# N-alpha-acetyltransferase 30 (Naa30) in Mus musculus

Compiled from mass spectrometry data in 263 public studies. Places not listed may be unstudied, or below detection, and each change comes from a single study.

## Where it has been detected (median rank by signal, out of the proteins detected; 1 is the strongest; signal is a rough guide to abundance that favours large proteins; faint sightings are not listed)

  late 1-cell embryo | no. 850 of 5200 (2 studies, 700 to 1000)
  late 2-cell embryo | no. 980 of 5200 (2 studies, 760 to 1200)
  MII oocytes | no. 1000 of 5200 (3 studies, 670 to 1100)
  1-cell embryo | no. 720 of 2500 (1 study)
  CGR8 cells | no. 1300 of 6000 (1 study)
  kidney glomerulus | no. 1500 of 8800 (1 study)
  4-cell embryo | no. 1200 of 3600 (2 studies, 1000 to 1400)
  oocytes | no. 1200 of 3600 (4 studies, 1100 to 1500)
  pancreatic epithelial cells | no. 1800 of 5400 (1 study)
  2-cell embryo | no. 1200 of 2200 (1 study)
  8-cell embryo | no. 1300 of 2400 (3 studies, 820 to 1700)
  spermatocytes | no. 2300 of 7000 (1 study)
  morula | no. 1800 of 4300 (2 studies, 1700 to 1900)
  oocytes and preimplantation embryos | no. 1400 of 2600 (1 study)
  metaphase II oocytes | no. 1100 of 1600 (1 study)
  round spermatids | no. 2300 of 6100 (2 studies, 2100 to 2400)
  tenocytes | no. 2300 of 6200 (1 study)
  embryo | no. 2200 of 5400 (2 studies, 1000 to 3400)
  cardiac outflow tract | no. 2400 of 6200 (1 study)
  gastruloids | no. 2200 of 5000 (1 study)
  hippocampal neurons | no. 2600 of 7300 (2 studies, 820 to 4400)
  pancreatic cancer organoids | no. 2200 of 5100 (1 study)
  induced regulatory T cells | no. 1900 of 3800 (1 study)
  MH22a cells | no. 2500 of 6300 (1 study)
  full-grown oocytes | no. 1800 of 3200 (2 studies, 1300 to 2300)
  neuroblastoma tumor | no. 3000 of 8200 (2 studies, 2900 to 3000)
  forebrain excitatory neurons | no. 2300 of 4700 (1 study)
  primary myoblasts | no. 2600 of 6000 (1 study)
  cortical neurons | no. 2700 of 6000 (5 studies, 1900 to 3800)
  γδT17 cells | no. 2800 of 6100 (1 study)
  blastocyst | no. 2400 of 4400 (3 studies, 2200 to 2700)
  cerebral cortex | no. 3000 of 7000 (5 studies, 840 to 5100)
  Paneth cells | no. 2400 of 4600 (1 study)
  Th2 cells | no. 3100 of 7200 (2 studies, 1900 to 4300)
  naive CD4+ T cells | no. 2300 of 3800 (1 study)
  head | no. 2800 of 5800 (1 study)
  prefrontal cortex | no. 2800 of 5600 (2 studies, 2200 to 3300)
  spermatogonia | no. 2800 of 5900 (2 studies, 2800 to 2900)
  embryonic fibroblasts | no. 3000 of 6700 (15 studies, middle half 2200 to 4000)
  primary neurons | no. 3600 of 9200 (1 study)
  C2C12 myotubes | no. 2700 of 5300 (2 studies, 2500 to 3000)
  frontal cortex | no. 2800 of 5400 (2 studies, 2800 to 2900)
  spinal cord stem cell cultures | no. 2700 of 4900 (1 study)
  activated CD4+ T cells | no. 2700 of 4800 (1 study)
  posterior presomitic mesoderm | no. 3300 of 7400 (1 study)
  heart left ventricle | no. 2800 of 5000 (1 study)
  Paneth cells (Mus musculus with Salmonella enterica) | no. 2700 of 4600 (1 study)
  embryonic stem cells | no. 2900 of 5300 (19 studies, middle half 2500 to 3300)
  neocortex | no. 2900 of 5100 (1 study)
  retina | no. 3300 of 6700 (4 studies, 2500 to 4200)
  pancreatic islets | no. 3400 of 7200 (4 studies, 2900 to 3700)
  embryonic cerebral cortex | no. 3200 of 6200 (2 studies, 2800 to 3600)
  cytotoxic T cells | no. 3300 of 6600 (5 studies, 3100 to 4000)
  adipose tissue | no. 3300 of 6500 (1 study)
  mIMCD3 cells | no. 3000 of 5400 (1 study)
  MEF cells | no. 2900 of 5100 (1 study)
  proximal colon | no. 3200 of 5900 (1 study)
  retinal progenitor cells | no. 2900 of 4700 (1 study)
  hippocampus | no. 3200 of 5800 (17 studies, middle half 2500 to 3700)
  LM3 cells | no. 3200 of 5800 (1 study)
  ileum | no. 3300 of 6100 (1 study)
  anterior presomitic mesoderm | no. 3600 of 7500 (1 study)
  AML12 cells | no. 3200 of 5800 (2 studies, 2800 to 3600)
  activated B cells | no. 3700 of 7800 (2 studies, 3600 to 3900)
  thymus | no. 3800 of 7900 (2 studies, 3400 to 4100)
  hepatocytes | no. 2900 of 4700 (2 studies, 1300 to 4600)
  inhibitory forebrain neurons | no. 2600 of 3800 (1 study)
  muscle stem cells | no. 3500 of 6900 (1 study)
  nucleus accumbens | no. 3100 of 5400 (1 study)
  CD8+ T cells | no. 3500 of 6800 (9 studies, middle half 3000 to 3900)
  embryo head | no. 3700 of 7400 (1 study)
  T cells | no. 3700 of 7400 (1 study)
  distal colon | no. 3300 of 6000 (1 study)
  hypothalamus | no. 3600 of 7100 (3 studies, 3600 to 4500)
  somites | no. 3700 of 7500 (1 study)
  cortical cultures (Mus musculus with Human alphaherpesvirus 1) | no. 2800 of 4100 (1 study)
  C2C12 cells | no. 3400 of 6100 (2 studies, 3100 to 3600)
  B cells | no. 3600 of 6800 (2 studies, 3100 to 4100)
  MutuDC cells | no. 3500 of 6400 (1 study)
  macrophages | no. 3300 of 5500 (2 studies, 3000 to 3500)
  ovary | no. 3900 of 7900 (1 study)
  CD4+ T cells | no. 3700 of 7100 (5 studies, 2700 to 4700)
  liver | no. 3400 of 6000 (28 studies, middle half 2600 to 4100)
  testis | no. 3900 of 7800 (4 studies, 2500 to 4200)
  blood progenitor cells | no. 4100 of 8300 (1 study)
  cortical neurons (Mus musculus with West Nile virus) | no. 3100 of 4800 (1 study)
  striatum | no. 3500 of 6100 (4 studies, 3000 to 5100)
  midbrain | no. 3200 of 5100 (1 study)
  lung adenocarcinoma cells | no. 3400 of 5500 (1 study)
  immortalized macrophages | no. 3200 of 4900 (1 study)
  pancreas | no. 4000 of 7400 (2 studies, 3200 to 4700)
  colon | no. 4500 of 9400 (2 studies, 4000 to 5000)
  cultured microglia | no. 3900 of 7000 (1 study)
  cerebellum | no. 3600 of 6000 (5 studies, 370 to 4500)
  podocytes | no. 4000 of 7400 (1 study)
  astrocytes | no. 3800 of 6800 (2 studies, 3700 to 4000)
  paw skin | no. 3900 of 6900 (2 studies, 3600 to 4100)
  hematopoietic progenitor cells | no. 3800 of 6600 (1 study)
  IMG microglial cells | no. 4100 of 7700 (2 studies, 3600 to 4700)
  kidney tubules | no. 3800 of 6600 (1 study)
  cancer-associated fibroblasts | no. 3500 of 5500 (1 study)
  NIH-3T3 cells | no. 3900 of 6800 (2 studies, 3200 to 4700)
  microglia | no. 4000 of 7000 (5 studies, 3500 to 5900)
  BV-2 cells | no. 3800 of 6200 (3 studies, 3400 to 4000)
  skeletal muscle | no. 4200 of 7500 (2 studies, 4000 to 4400)
  lung | no. 4300 of 7900 (7 studies, 3100 to 6300)
  Neuro-2a cells | no. 4200 of 7200 (2 studies, 3500 to 4900)
  kidney | no. 4200 of 7100 (4 studies, 430 to 5300)
  lymph node T cells | no. 4100 of 7000 (1 study)
  Hepa 1-6 cells | no. 3900 of 6100 (2 studies, 2700 to 5100)
  small intestine | no. 4100 of 6900 (1 study)
  cortex | no. 4100 of 6700 (1 study)
  immortalized bone marrow-derived macrophages | no. 4000 of 6300 (1 study)
  NSC-34 cells | no. 4000 of 6300 (1 study)
  spinal cord macrophages | no. 4600 of 8400 (1 study)
  brain | no. 4200 of 6700 (13 studies, middle half 3600 to 4400)
  spleen | no. 4600 of 8200 (6 studies, 3700 to 5800)
  hepatoma cells | no. 4800 of 8600 (1 study)
  brown adipose tissue | no. 4300 of 7000 (2 studies, 4100 to 4500)
  fibroblasts | no. 4600 of 7900 (1 study)
  thalamus | no. 4900 of 8800 (1 study)
  BMA3.1A7 cells | no. 3900 of 5500 (1 study)
  bone marrow-derived macrophages | no. 4600 of 7800 (3 studies, 4400 to 5000)
  dorsal root ganglion | no. 5000 of 8800 (2 studies, 4700 to 5300)
  ML-1 cells | no. 4500 of 7000 (1 study)
  mast cells | no. 4400 of 6600 (1 study)
  intestine | no. 4900 of 7800 (2 studies, 4600 to 5200)
  pluripotent stem cells | no. 4700 of 7000 (1 study)
  intestinal epithelial cells | no. 4700 of 7300 (1 study)
  bone marrow inflammatory monocytes | no. 4600 of 6700 (1 study)
  cortical astrocytes | no. 4600 of 6500 (1 study)
  subcutaneous adipose tissue | no. 5300 of 8700 (1 study)
  glomeruli | no. 5600 of 9700 (1 study)
  stomach | no. 5100 of 8000 (2 studies, 5000 to 5200)
  visceral adipose tissue | no. 5400 of 8700 (1 study)
  MIN6 cells | no. 5700 of 8300 (1 study)

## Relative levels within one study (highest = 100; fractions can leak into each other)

  MII oocytes 100, late 1-cell embryo 93, late 2-cell embryo 79, 4-cell embryo 66, down to blastocyst 34
  fractions of neural stem cells: cytosol 100, whole 67, nucleus 33
  fractions of 4T1 cells: large extracellular vesicles 100, 2800 g pellet 58, small extracellular vesicles 47, blebbisomes 45

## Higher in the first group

  activated vs naive [primary B cells from mouse lymph nodes]: 1.8× (n=3)
  anti-IgM + anti-CD40 + IL-4 (40 h) vs naive [B cells purified from lymph nodes of adult C57BL/6 mice]: 1.5× (n=3)
  anti-IgM + IL-4 (40 h) vs naive [B cells purified from lymph nodes of adult C57BL/6 mice]: 1.6× (n=3)
  epiblast-like stem cells (72 h) vs 2iL ground state [mouse E14Tg2a embryonic stem cells]: 1.6× (n=3)
  2iL to serum/LIF for 1 day vs 2iL [mouse E14Tg2a embryonic stem cells]: 1.6× (n=3)
  2iL to serum/LIF for 3 days vs 2iL [mouse E14Tg2a embryonic stem cells]: 1.9× (n=3)
  medium from Atg7 knockout adipocytes vs medium from wild type adipocytes, both on high-fat diet [medium conditioned for 24 h by gonadal white adipose tissue adipocytes from high-fat-diet-fed mice]: 1.8× (n=4)
  wild-type Citrobacter rodentium infection vs uninfected [intestinal epithelial cells isolated from the colon of mice]: 1.3× (n=2)
  hepatocyte-specific Atg7 knockout vs control [cytoplasmic fraction of livers from 3-month-old C57BL/6 mice]: 2.2×
  hepatocyte Atg7 knockout with p62 S351A vs control [cytoplasmic fraction of livers from 3-month-old C57BL/6 mice]: 2.1×
  hepatocyte Atg7 knockout with p62 T352A vs control [cytoplasmic fraction of livers from 3-month-old C57BL/6 mice]: 1.9×
  24 h activation with anti-CD3/CD28 vs resting, young mice [naive CD4+ T cells purified from spleens of mice]: 2.3× (n=3)
  valinomycin vs vehicle [mouse NIH-3T3 fibroblasts]: 2.6× (n=3)
  Ube2h conditional knockout (Vav1-Cre) vs wild type [sorted blood reticulocytes of mice]: 1.5× (n=3)
  Maea conditional knockout (Vav1-Cre) vs wild type [sorted blood reticulocytes of mice]: 1.7× (n=2)

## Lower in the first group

  blastocyst vs full-grown oocyte [blastocysts from C57BL/6J female x PWK/PhJ male mice, cultured in vitro from 8-cell embryos vs full-grown oocytes of C57BL/6J female mice]: 3.2× (n=2)
  4 weeks vs 1 week of age [brain of C57BL/6J mice]: 1.6× (n=9)
  4 weeks vs 1 week of age [kidney of C57BL/6J mice]: 2.4× (n=10)
  osmotic stress (sucrose 450 mosm/L, 24 h) vs control medium, both mock transfected [mouse embryonic fibroblast (MEF) cells]: 1.6× (n=5)
  4F mini-oocytes (day 21) vs in vivo fully grown oocytes [oocyte-like cells (mini-oocytes) induced in culture from mouse embryonic stem cells vs fully grown oocytes collected from ovaries of mice]: 5.3× (n=3)
  8F mini-oocytes (day 21) vs in vivo fully grown oocytes [oocyte-like cells (mini-oocytes) induced in culture from mouse embryonic stem cells vs fully grown oocytes collected from ovaries of mice]: 4.2× (n=3)

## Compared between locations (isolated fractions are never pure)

  cerebellum vs frontal cortex [Mus musculus]: 1.6× lower (n=8)
  dorsal spinal cord vs dorsal root ganglia [Mus musculus]: 1.6× higher (n=6)
  nucleus vs whole cell input [mouse neural stem cells]: 2× lower (n=4)
  nucleus vs cytosol [mouse neural stem cells]: 3.1× lower (n=4)

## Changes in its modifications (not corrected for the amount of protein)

  S191 phosphorylation (Q8CES0): human ULK1 re-expression vs vector control, both starved in HBSS [ULK1/ULK2 double knockout mouse embryonic fibroblasts]: 29× higher (n=5)
  S39 phosphorylation (Q8CES0): quizartinib (24 h) vs untreated [mouse Ba/F3 cells expressing FLT3-ITD with the insertion in the juxtamembrane domain]: 2× lower (n=4)